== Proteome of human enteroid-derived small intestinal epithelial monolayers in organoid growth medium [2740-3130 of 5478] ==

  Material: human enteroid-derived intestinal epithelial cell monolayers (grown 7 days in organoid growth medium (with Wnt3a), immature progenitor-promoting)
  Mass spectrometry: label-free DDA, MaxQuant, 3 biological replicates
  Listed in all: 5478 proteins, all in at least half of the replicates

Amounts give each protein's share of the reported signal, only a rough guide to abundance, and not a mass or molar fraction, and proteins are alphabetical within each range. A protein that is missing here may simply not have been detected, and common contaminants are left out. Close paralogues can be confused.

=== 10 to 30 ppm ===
  ABCB10 ATP-binding cassette sub-family B member 10, mitochondrial [Q9NRK6]
  ABCB8 Mitochondrial potassium channel ATP-binding subunit [Q9NUT2]
  ABLIM1 Actin-binding LIM protein 1 [O14639]
  ACAP2 Arf-GAP with coiled-coil, ANK repeat and PH domain-containing protein 2 [Q15057]
  ACOT8 Acyl-coenzyme A thioesterase 8 [O14734]
  ACYP1 Acylphosphatase-1 [P07311]
  AGAP1 Arf-GAP with GTPase, ANK repeat and PH domain-containing protein 1 [Q9UPQ3]
  AGO2 Protein argonaute-2 [Q9UKV8]
  AGPAT5 1-acyl-sn-glycerol-3-phosphate acyltransferase epsilon [Q9NUQ2]
  AKAP1 A-kinase anchor protein 1, mitochondrial [Q92667]
  AKAP13 A-kinase anchor protein 13 [Q12802]
  AKAP8 A-kinase anchor protein 8 [O43823]
  ALDH1A3 Retinaldehyde dehydrogenase 3 [P47895]
  ALDH5A1 Succinate-semialdehyde dehydrogenase, mitochondrial [P51649]
  ALG2 Alpha-1,3/1,6-mannosyltransferase ALG2 [Q9H553]
  AMT Aminomethyltransferase, mitochondrial [P48728]
  AP2S1 AP-2 complex subunit sigma [P53680]
  APC Adenomatous polyposis coli protein [P25054]
  APOL2 Apolipoprotein L2 [Q9BQE5]
  ARAP1 Arf-GAP with Rho-GAP domain, ANK repeat and PH domain-containing protein 1 [Q96P48]
  ARFIP2 Arfaptin-2 [P53365]
  ARHGAP35 Rho GTPase-activating protein 35 [Q9NRY4]
  ARHGEF7 Rho guanine nucleotide exchange factor 7 [Q14155]
  ARL8A ADP-ribosylation factor-like protein 8A [Q96BM9]
  ARVCF Splicing regulator ARVCF [O00192]
  ASCC2 Activating signal cointegrator 1 complex subunit 2 [Q9H1I8]
  ASMTL Probable bifunctional dTTP/UTP pyrophosphatase/methyltransferase protein [O95671]
  ATG3 Ubiquitin-like-conjugating enzyme ATG3 [Q9NT62]
  ATG5 Autophagy protein 5 [Q9H1Y0]
  BABAM2 BRISC and BRCA1-A complex member 2 [Q9NXR7]
  BAK1 Bcl-2 homologous antagonist/killer [Q16611]
  BCAS2 Pre-mRNA-splicing factor SPF27 [O75934]
  BCCIP BRCA2 and CDKN1A-interacting protein [Q9P287]
  BCKDK Branched-chain alpha-ketoacid dehydrogenase kinase [O14874]
  BCL10 B-cell lymphoma/leukemia 10 [O95999]
  C8orf82 UPF0598 protein C8orf82 [Q6P1X6]
  CA13 Carbonic anhydrase 13 [Q8N1Q1]
  CASP10 Caspase-10 [Q92851]
  CASP4 Caspase-4 [P49662]
  CASP7 Caspase-7 [P55210]
  CBLC E3 ubiquitin-protein ligase CBL-C [Q9ULV8]
  CBX5 Chromobox protein homolog 5 [P45973]
  CCDC90B Coiled-coil domain-containing protein 90B, mitochondrial [Q9GZT6]
  CD47 Leukocyte surface antigen CD47 [Q08722]
  CD63 CD63 antigen [P08962]
  CD70 CD70 antigen [P32970]
  CD99 CD99 antigen [P14209]
  CDK2 Cyclin-dependent kinase 2 [P24941]
  CDK9 Cyclin-dependent kinase 9 [P50750]
  CEACAM6 Cell adhesion molecule CEACAM6 [P40199]
  CEP43 Centrosomal protein 43 [O95684]
  CERS6 Ceramide synthase 6 [Q6ZMG9]
  CHCHD2/CHCHD2P9 Coiled-coil-helix-coiled-coil-helix domain-containing protein 2 [Q9Y6H1]
  CIAO2B Cytosolic iron-sulfur assembly component 2B [Q9Y3D0]
  CLASP1 CLIP-associating protein 1 [Q7Z460]
  CLDN7 Claudin-7 [O95471]
  CLEC16A Protein CLEC16A [Q2KHT3]
  CLK3 Dual specificity protein kinase CLK3 [P49761]
  CLPTM1 Putative lipid scramblase CLPTM1 [O96005]
  CNNM4 Metal transporter CNNM4 [Q6P4Q7]
  CNOT11 CCR4-NOT transcription complex subunit 11 [Q9UKZ1]
  CNOT9 CCR4-NOT transcription complex subunit 9 [Q92600]
  CNPY3 Protein canopy homolog 3 [Q9BT09]
  COMMD1 COMM domain-containing protein 1 [Q8N668]
  COMMD2 COMM domain-containing protein 2 [Q86X83]
  COMMD3 COMM domain-containing protein 3 [Q9UBI1]
  COPS9 COP9 signalosome complex subunit 9 [Q8WXC6]
  COQ5 2-methoxy-6-polyprenyl-1,4-benzoquinol methylase, mitochondrial [Q5HYK3]
  COX20 Cytochrome c oxidase assembly protein COX20, mitochondrial [Q5RI15]
  CPSF1 Cleavage and polyadenylation specificity factor subunit 1 [Q10570]
  CRIP1 Cysteine-rich protein 1 [P50238]
  CRLF3 Cytokine receptor-like factor 3 [Q8IUI8]
  CTH Cystathionine gamma-lyase [P32929]
  CUX1 Protein CASP [Q13948]
  CYP2C18 Cytochrome P450 2C18 [P33260]
  CZIB CXXC motif containing zinc binding protein [Q9NWV4]
  DAB2IP Disabled homolog 2-interacting protein [Q5VWQ8]
  DBN1 Drebrin [Q16643]
  DCTN3 Dynactin subunit 3 [O75935]
  DCTN4 Dynactin subunit 4 [Q9UJW0]
  DDX27 Probable ATP-dependent RNA helicase DDX27 [Q96GQ7]
  DDX47 Probable ATP-dependent RNA helicase DDX47 [Q9H0S4]
  DERL1 Derlin-1 [Q9BUN8]
  DFFA DNA fragmentation factor subunit alpha [O00273]
  DHX36 ATP-dependent DNA/RNA helicase DHX36 [Q9H2U1]
  DIAPH2 Protein diaphanous homolog 2 [O60879]
  DIP2B Disco-interacting protein 2 homolog B [Q9P265]
  DLG3 Disks large homolog 3 [Q92796]
  DMD Dystrophin [P11532]
  DNAJC7 DnaJ homolog subfamily C member 7 [Q99615]
  DNAJC9 DnaJ homolog subfamily C member 9 [Q8WXX5]
  DOCK1 Dedicator of cytokinesis protein 1 [Q14185]
  DOLPP1 Dolichyldiphosphatase 1 [Q86YN1]
  DPCD Protein DPCD [Q9BVM2]
  DR1 Protein Dr1 [Q01658]
  DSG3 Desmoglein-3 [P32926]
  DYNLL2 Dynein light chain 2, cytoplasmic [Q96FJ2]
  EFR3A Protein EFR3 homolog A [Q14156]
  EIF4G3 Eukaryotic translation initiation factor 4 gamma 3 [O43432]
  EMC2 ER membrane protein complex subunit 2 [Q15006]
  EMG1 Ribosomal RNA small subunit methyltransferase NEP1 [Q92979]
  ENPP4 Bis(5'-adenosyl)-triphosphatase ENPP4 [Q9Y6X5]
  ENY2 Transcription and mRNA export factor ENY2 [Q9NPA8]
  EPB41L5 Band 4.1-like protein 5 [Q9HCM4]
  ERAP2 Endoplasmic reticulum aminopeptidase 2 [Q6P179]
  ERBB2 Receptor tyrosine-protein kinase erbB-2 [P04626]
  ERBB3 Receptor tyrosine-protein kinase erbB-3 [P21860]
  EWSR1 RNA-binding protein EWS [Q01844]
  EXOC6B Exocyst complex component 6B [Q9Y2D4]
  EXOSC10 Exosome complex component 10 [Q01780]
  EXOSC2 Exosome complex component RRP4 [Q13868]
  FAF1 FAS-associated factor 1 [Q9UNN5]
  FAM107B Protein FAM107B [Q9H098]
  FAM210A Protein FAM210A [Q96ND0]
  FAM83B Protein FAM83B [Q5T0W9]
  FAM98C Protein FAM98C [Q17RN3]
  FBXO7 F-box only protein 7 [Q9Y3I1]
  FHIP1A FHF complex subunit HOOK-interacting protein 1A [Q05DH4]
  FN3KRP Ketosamine-3-kinase [Q9HA64]
  FNTB Protein farnesyltransferase subunit beta [P49356]
  FOSL2 Fos-related antigen 2 [P15408]
  FRMD8 FERM domain-containing protein 8 [Q9BZ67]
  FUOM Fucose mutarotase [A2VDF0]
  GALNT7 N-acetylgalactosaminyltransferase 7 [Q86SF2]
  GLMN Glomulin [Q92990]
  GLYR1 Cytokine-like nuclear factor N-PAC [Q49A26]
  GNG10 Guanine nucleotide-binding protein G(I)/G(S)/G(O) subunit gamma-10 [P50151]
  GOLGA5 Golgin subfamily A member 5 [Q8TBA6]
  GRB7 Growth factor receptor-bound protein 7 [Q14451]
  GSDMD Gasdermin-D [P57764]
  GSK3A Glycogen synthase kinase-3 alpha [P49840]
  GSK3B Glycogen synthase kinase-3 beta [P49841]
  GTF2F1 General transcription factor IIF subunit 1 [P35269]
  GTF3C4 General transcription factor 3C polypeptide 4 [Q9UKN8]
  HARS2 Histidine--tRNA ligase, mitochondrial [P49590]
  HAX1 HCLS1-associated protein X-1 [O00165]
  HDGFL2 Hepatoma-derived growth factor-related protein 2 [Q7Z4V5]
  HLA-C HLA class I histocompatibility antigen, C alpha chain [P10321]
  HLA-G HLA class I histocompatibility antigen, alpha chain G [P17693]
  HS1BP3 HCLS1-binding protein 3 [Q53T59]
  HSPA12A Heat shock 70 kDa protein 12A [O43301]
  IFT25 Intraflagellar transport protein 25 homolog [Q9Y547]
  ILK Scaffold protein ILK [Q13418]
  INTS4 Integrator complex subunit 4 [Q96HW7]
  IRF3 Interferon regulatory factor 3 [Q14653]
  ISYNA1 Inositol-3-phosphate synthase 1 [Q9NPH2]
  ITCH E3 ubiquitin-protein ligase Itchy homolog [Q96J02]
  ITGB5 Integrin beta-5 [P18084]
  ITGB6 Integrin beta-6 [P18564]
  KIAA0319L Dyslexia-associated protein KIAA0319-like protein [Q8IZA0]
  KIF2A Kinesin-like protein KIF2A [O00139]
  KLHL22 Kelch-like protein 22 [Q53GT1]
  LAMB2 Laminin subunit beta-2 [P55268]
  LAMTOR5 Ragulator complex protein LAMTOR5 [O43504]
  LIPA Lysosomal acid lipase/cholesteryl ester hydrolase [P38571]
  LIPE Hormone-sensitive lipase [Q05469]
  LMF2 Lipase maturation factor 2 [Q9BU23]
  LRCH1 Leucine-rich repeat and calponin homology domain-containing protein 1 [Q9Y2L9]
  LRRC75A Leucine-rich repeat-containing protein 75A [Q8NAA5]
  LRSAM1 E3 ubiquitin-protein ligase LRSAM1 [Q6UWE0]
  LSM1 U6 snRNA-associated Sm-like protein LSm1 [O15116]
  LSM4 U6 snRNA-associated Sm-like protein LSm4 [Q9Y4Z0]
  LUZP1 Leucine zipper protein 1 [Q86V48]
  M6PR Cation-dependent mannose-6-phosphate receptor [P20645]
  MACROH2A2 Core histone macro-H2A.2 [Q9P0M6]
  MAGED2 Melanoma-associated antigen D2 [Q9UNF1]
  MALT1 Mucosa-associated lymphoid tissue lymphoma translocation protein 1 [Q9UDY8]
  MAP7 Ensconsin [Q14244]
  MAPK13 Mitogen-activated protein kinase 13 [O15264]
  MAPRE3 Microtubule-associated protein RP/EB family member 3 [Q9UPY8]
  MBNL1 Muscleblind-like protein 1 [Q9NR56]
  MBNL2 Muscleblind-like protein 2 [Q5VZF2]
  MED12 Mediator of RNA polymerase II transcription subunit 12 [Q93074]
  MFGE8 Lactadherin [Q08431]
  MIA2 Melanoma inhibitory activity protein 2 [Q96PC5]
  MINDY1 Ubiquitin carboxyl-terminal hydrolase MINDY-1 [Q8N5J2]
  MLYCD Malonyl-CoA decarboxylase, mitochondrial [O95822]
  MMAA Methylmalonic aciduria type A protein, mitochondrial [Q8IVH4]
  MOV10 Helicase MOV-10 [Q9HCE1]
  MRPL17 Large ribosomal subunit protein bL17m [Q9NRX2]
  MRPL23 Large ribosomal subunit protein uL23m [Q16540]
  MRPL3 Large ribosomal subunit protein uL3m [P09001]
  MRPL39 Large ribosomal subunit protein mL39 [Q9NYK5]
  MRPS25 Small ribosomal subunit protein mS25 [P82663]
  MRPS5 Small ribosomal subunit protein uS5m [P82675]
  MSH3 DNA mismatch repair protein Msh3 [P20585]
  MSH6 DNA mismatch repair protein Msh6 [P52701]
  MTCH1 Mitochondrial carrier homolog 1 [Q9NZJ7]
  MTHFD2 Bifunctional methylenetetrahydrofolate dehydrogenase/cyclohydrolase, mitochondrial [P13995]
  MTX1 Metaxin-1 [Q13505]
  MYCBP c-Myc-binding protein [Q99417]
  MYLK Myosin light chain kinase, smooth muscle [Q15746]
  NAA50 N-alpha-acetyltransferase 50 [E7EQ69]
  NAGA Alpha-N-acetylgalactosaminidase [P17050]
  NAGK N-acetyl-D-glucosamine kinase [Q9UJ70]
  NCOR1 Nuclear receptor corepressor 1 [O75376]
  NDRG3 Protein NDRG3 [Q9UGV2]
  NDUFA12 NADH dehydrogenase [ubiquinone] 1 alpha subcomplex subunit 12 [Q9UI09]
  NDUFB11 NADH dehydrogenase [ubiquinone] 1 beta subcomplex subunit 11, mitochondrial [Q9NX14]
  NDUFB4 NADH dehydrogenase [ubiquinone] 1 beta subcomplex subunit 4 [O95168]
  NDUFB7 NADH dehydrogenase [ubiquinone] 1 beta subcomplex subunit 7 [P17568]
  NDUFB8 NADH dehydrogenase [ubiquinone] 1 beta subcomplex subunit 8, mitochondrial [O95169]
  NDUFS6 NADH dehydrogenase [ubiquinone] iron-sulfur protein 6, mitochondrial [O75380]
  NDUFV3 NADH dehydrogenase [ubiquinone] flavoprotein 3, mitochondrial [P56181]
  NECTIN2 Nectin-2 [Q92692]
  NEDD4L E3 ubiquitin-protein ligase NEDD4-like [Q96PU5]
  NFKB1 Nuclear factor NF-kappa-B p105 subunit [P19838]
  NLRP2 NACHT, LRR and PYD domains-containing protein 2 [Q9NX02]
  NMNAT1 Nicotinamide/nicotinic acid mononucleotide adenylyltransferase 1 [Q9HAN9]
  NOC2L Nucleolar complex protein 2 homolog [Q9Y3T9]
  NOL10 Nucleolar protein 10 [Q9BSC4]
  NPEPL1 Probable aminopeptidase NPEPL1 [Q8NDH3]
  NPM3 Nucleoplasmin-3 [O75607]
  NT5DC2 5'-nucleotidase domain-containing protein 2 [Q9H857]
  NUBP1 Cytosolic Fe-S cluster assembly factor NUBP1 [P53384]
  NUDT15 Nucleotide triphosphate diphosphatase NUDT15 [Q9NV35]
  NUMB Protein numb homolog [P49757]
  NUP54 Nucleoporin p54 [Q7Z3B4]
  NUP88 Nuclear pore complex protein Nup88 [Q99567]
  NXF1 Nuclear RNA export factor 1 [Q9UBU9]
  ODR4 Protein odr-4 homolog [Q5SWX8]
  ORC3 Origin recognition complex subunit 3 [Q9UBD5]
  OSBPL10 Oxysterol-binding protein-related protein 10 [Q9BXB5]
  OSBPL9 Oxysterol-binding protein-related protein 9 [Q96SU4]
  PAIP2 Polyadenylate-binding protein-interacting protein 2 [Q9BPZ3]
  PAK4 Serine/threonine-protein kinase PAK 4 [O96013]
  PALM3 Paralemmin-3 [A6NDB9]
  PALS1 Protein PALS1 [Q8N3R9]
  PAPOLA/PAPOLB Poly(A) polymerase alpha [P51003]
  PARP14 Protein mono-ADP-ribosyltransferase PARP14 [Q460N5]
  PATJ InaD-like protein [Q8NI35]
  PCNP PEST proteolytic signal-containing nuclear protein [Q8WW12]
  PCYT1A/PCYT1B Choline-phosphate cytidylyltransferase A [P49585]
  PDF Peptide deformylase, mitochondrial [Q9HBH1]
  PDK1 [Pyruvate dehydrogenase (acetyl-transferring)] kinase isozyme 1, mitochondrial [Q15118]
  PDLIM2 PDZ and LIM domain protein 2 [Q96JY6]
  PDLIM7 PDZ and LIM domain protein 7 [Q9NR12]
  PES1 Pescadillo homolog [O00541]
  PEX11B Peroxisomal membrane protein 11B [O96011]
  PEX14 Peroxisomal membrane protein PEX14 [O75381]
  PEX6 Peroxisomal ATPase PEX6 [Q13608]
  PFKFB4 6-phosphofructo-2-kinase/fructose-2,6-bisphosphatase 4 [Q16877]
  PIGO GPI ethanolamine phosphate transferase 3, catalytic subunit [Q8TEQ8]
  PLCG1 1-phosphatidylinositol 4,5-bisphosphate phosphodiesterase gamma-1 [P19174]
  PLEKHA1 Pleckstrin homology domain-containing family A member 1 [Q9HB21]
  PML Protein PML [P29590]
  PNKD Probable thioesterase PNKD [Q8N490]
  PNKP Bifunctional polynucleotide phosphatase/kinase [Q96T60]
  POFUT1 GDP-fucose protein O-fucosyltransferase 1 [Q9H488]
  POLR2E DNA-directed RNA polymerases I, II, and III subunit RPABC1 [P19388]
  PPFIBP2 Liprin-beta-2 [Q8ND30]
  PPIE Peptidyl-prolyl cis-trans isomerase E [Q9UNP9]
  PPIP5K1 Inositol hexakisphosphate and diphosphoinositol-pentakisphosphate kinase 1 [Q6PFW1]
  PPM1B Protein phosphatase 1B [O75688]
  PPOX Protoporphyrinogen oxidase [P50336]
  PPP2R1B Serine/threonine-protein phosphatase 2A 65 kDa regulatory subunit A beta isoform [P30154]
  PPP2R5C Serine/threonine-protein phosphatase 2A 56 kDa regulatory subunit gamma isoform [Q13362]
  PPP6R1 Serine/threonine-protein phosphatase 6 regulatory subunit 1 [Q9UPN7]
  PRAG1 Inactive tyrosine-protein kinase PRAG1 [Q86YV5]
  PRKAB1 5'-AMP-activated protein kinase subunit beta-1 [Q9Y478]
  PRKCZ Protein kinase C zeta type [Q05513]
  PRODH Proline dehydrogenase 1, mitochondrial [O43272]
  PRPF3 U4/U6 small nuclear ribonucleoprotein Prp3 [O43395]
  PSIP1 PC4 and SFRS1-interacting protein [O75475]
  PSMB9 Proteasome subunit beta type-9 [P28065]
  PSPH Phosphoserine phosphatase [P78330]
  PTP4A2 Protein tyrosine phosphatase type IVA 2 [Q12974]
  PTPRK Receptor-type tyrosine-protein phosphatase kappa [Q15262]
  PTRHD1 Putative peptidyl-tRNA hydrolase PTRHD1 [Q6GMV3]
  PTTG1IP Pituitary tumor-transforming gene 1 protein-interacting protein [P53801]
  PURA Transcriptional activator protein Pur-alpha [Q00577]
  QRICH1 Transcriptional regulator QRICH1 [Q2TAL8]
  QSOX2 Sulfhydryl oxidase 2 [Q6ZRP7]
  RAB32 Ras-related protein Rab-32 [Q13637]
  RAB3D Ras-related protein Rab-3D [O95716]
  RAB4B Ras-related protein Rab-4B [P61018]
  RALA Ras-related protein Ral-A [P11233]
  RAPH1 Ras-associated and pleckstrin homology domains-containing protein 1 [Q70E73]
  RASA1 Ras GTPase-activating protein 1 [P20936]
  RBM10 RNA-binding protein 10 [P98175]
  RBM17 Splicing factor 45 [Q96I25]
  RBM27 RNA-binding protein 27 [Q9P2N5]
  RCOR1 REST corepressor 1 [Q9UKL0]
  RDH14 Retinol dehydrogenase 14 [Q9HBH5]
  RER1 Protein RER1 [O15258]
  RFC4 Replication factor C subunit 4 [P35249]
  RFC5 Replication factor C subunit 5 [P40937]
  RHEB GTP-binding protein Rheb [Q15382]
  RHOT1 Mitochondrial Rho GTPase 1 [Q8IXI2]
  RIDA 2-iminobutanoate/2-iminopropanoate deaminase [P52758]
  RINT1 RAD50-interacting protein 1 [Q6NUQ1]
  RMDN1 Regulator of microtubule dynamics protein 1 [Q96DB5]
  RNPS1 RNA-binding protein with serine-rich domain 1 [Q15287]
  RPP30 Ribonuclease P protein subunit p30 [P78346]
  RRAGC/RRAGD Ras-related GTP-binding protein C [Q9HB90]
  RRM1 Ribonucleoside-diphosphate reductase large subunit [P23921]
  RRP9 U3 small nucleolar RNA-interacting protein 2 [O43818]
  RRS1 Ribosome biogenesis regulatory protein homolog [Q15050]
  RSPRY1 RING finger and SPRY domain-containing protein 1 [Q96DX4]
  SART1 U4/U6.U5 tri-snRNP-associated protein 1 [O43290]
  SCAMP2 Secretory carrier-associated membrane protein 2 [O15127]
  SDHC Succinate dehydrogenase cytochrome b560 subunit, mitochondrial [Q99643]
  SERPINB2 Plasminogen activator inhibitor 2 [P05120]
  SETD3 Actin-histidine N-methyltransferase [Q86TU7]
  SGK2 Serine/threonine-protein kinase Sgk2 [Q9HBY8]
  SGSM3 Small G protein signaling modulator 3 [Q96HU1]
  SHTN1 Shootin-1 [A0MZ66]
  SI Sucrase-isomaltase, intestinal [P14410]
  SLC1A1 Excitatory amino acid transporter 3 [P43005]
  SLC27A1 Long-chain fatty acid transport protein 1 [Q6PCB7]
  SLC30A1 Proton-coupled zinc antiporter SLC30A1 [Q9Y6M5]
  SLC35B2 Adenosine 3'-phospho 5'-phosphosulfate transporter 1 [Q8TB61]
  SLFN5 Schlafen family member 5 [Q08AF3]
  SMAD3 Mothers against decapentaplegic homolog 3 [P84022]
  SMAP1 Stromal membrane-associated protein 1 [Q8IYB5]
  SMARCC1 SWI/SNF complex subunit SMARCC1 [Q92922]
  SMC4 Structural maintenance of chromosomes protein 4 [Q9NTJ3]
  SMDT1 Essential MCU regulator, mitochondrial [Q9H4I9]
  SP100 Nuclear autoantigen Sp-100 [P23497]
  SPCS3 Signal peptidase complex subunit 3 [P61009]
  SREK1 Splicing regulatory glutamine/lysine-rich protein 1 [Q8WXA9]
  SRP19 Signal recognition particle 19 kDa protein [P09132]
  SRSF6 Serine/arginine-rich splicing factor 6 [Q13247]
  STARD10 START domain-containing protein 10 [Q9Y365]
  STK11IP Serine/threonine-protein kinase 11-interacting protein [Q8N1F8]
  STK3 Serine/threonine-protein kinase 3 [Q13188]
  STUB1 E3 ubiquitin-protein ligase CHIP [Q9UNE7]
  STX5 Syntaxin-5 [Q13190]
  SUOX Sulfite oxidase, mitochondrial [P51687]
  SURF1 Surfeit locus protein 1 [Q15526]
  SWAP70 Switch-associated protein 70 [Q9UH65]
  SYK Tyrosine-protein kinase SYK [P43405]
  SYMPK Symplekin [Q92797]
  TBK1 Serine/threonine-protein kinase TBK1 [Q9UHD2]
  TBL1XR1 F-box-like/WD repeat-containing protein TBL1XR1 [Q9BZK7]
  TBL3 Transducin beta-like protein 3 [Q12788]
  TCOF1 Treacle protein [Q13428]
  TGFBI Transforming growth factor-beta-induced protein ig-h3 [Q15582]
  TIMM13 Mitochondrial import inner membrane translocase subunit Tim13 [Q9Y5L4]
  TIMM50 Mitochondrial import inner membrane translocase subunit TIM50 [Q3ZCQ8]
  TM7SF2 Delta(14)-sterol reductase TM7SF2 [O76062]
  TMEM126A Transmembrane protein 126A [Q9H061]
  TMEM141 Transmembrane protein 141 [Q96I45]
  TMEM147 BOS complex subunit TMEM147 [Q9BVK8]
  TMEM165 Putative divalent cation/proton antiporter TMEM165 [Q9HC07]
  TMX1 Thioredoxin-related transmembrane protein 1 [Q9H3N1]
  TMX2 Thioredoxin-related transmembrane protein 2 [Q9Y320]
  TNFRSF10B Tumor necrosis factor receptor superfamily member 10B [O14763]
  TOR2A Torsin-2A [Q5JU69]
  TP53I3 Quinone oxidoreductase PIG3 [Q53FA7]
  TPRKB EKC/KEOPS complex subunit TPRKB [Q9Y3C4]
  TRABD TraB domain-containing protein [Q9H4I3]
  TRAPPC5 Trafficking protein particle complex subunit 5 [Q8IUR0]
  TRIM2 Tripartite motif-containing protein 2 [Q9C040]
  TRIM56 E3 ubiquitin-protein ligase TRIM56 [Q9BRZ2]
  TRIP11 Thyroid receptor-interacting protein 11 [Q15643]
  TRMT1L tRNA (guanine(27)-N(2))-dimethyltransferase [Q7Z2T5]
  TRUB1 Pseudouridylate synthase TRUB1 [Q8WWH5]
  TUBGCP2 Gamma-tubulin complex component 2 [Q9BSJ2]
  TXLNG Gamma-taxilin [Q9NUQ3]
  TXNL4A Thioredoxin-like protein 4A [P83876]
  UAP1 UDP-N-acetylhexosamine pyrophosphorylase [Q16222]
  UAP1L1 UDP-N-acetylhexosamine pyrophosphorylase-like protein 1 [Q3KQV9]
  UBA7 Ubiquitin-like modifier-activating enzyme 7 [P41226]
  UBE2V2 Ubiquitin-conjugating enzyme E2 variant 2 [Q15819]
  UBR1 E3 ubiquitin-protein ligase UBR1 [Q8IWV7]
  UBTF Nucleolar transcription factor 1 [P17480]
  UNC13D Protein unc-13 homolog D [Q70J99]
  UNC93B1 Protein unc-93 homolog B1 [Q9H1C4]
  UQCRH/UQCRHL Cytochrome b-c1 complex subunit 6, mitochondrial [P07919]
  UQCRQ Cytochrome b-c1 complex subunit 8 [O14949]
  UROD Uroporphyrinogen decarboxylase [P06132]
  USH1C Harmonin [Q9Y6N9]
  UTP20 Small subunit processome component 20 homolog [O75691]
  VAMP8 Vesicle-associated membrane protein 8 [Q9BV40]
  VARS2 Valine--tRNA ligase, mitochondrial [Q5ST30]
  VPS16 Vacuolar protein sorting-associated protein 16 homolog [Q9H269]
  VPS35L VPS35 endosomal protein-sorting factor-like [Q7Z3J2]
  VPS37A Vacuolar protein sorting-associated protein 37A [Q8NEZ2]
  VPS8 Vacuolar protein sorting-associated protein 8 homolog [Q8N3P4]
  VTI1A Vesicle transport through interaction with t-SNAREs homolog 1A [Q96AJ9]
  WDR13 WD repeat-containing protein 13 [Q9H1Z4]
  WDR3 WD repeat-containing protein 3 [Q9UNX4]
  WDR37 WD repeat-containing protein 37 [Q9Y2I8]
  WDR44 WD repeat-containing protein 44 [Q5JSH3]
  WDR82 WD repeat-containing protein 82 [Q6UXN9]
  WNK1 Serine/threonine-protein kinase WNK1 [Q9H4A3]
  YTHDC1 YTH domain-containing protein 1 [Q96MU7]
  YTHDC2 3'-5' RNA helicase YTHDC2 [Q9H6S0]
  YTHDF2 YTH domain-containing family protein 2 [Q9Y5A9]
  ZBTB7B Zinc finger and BTB domain-containing protein 7B [O15156]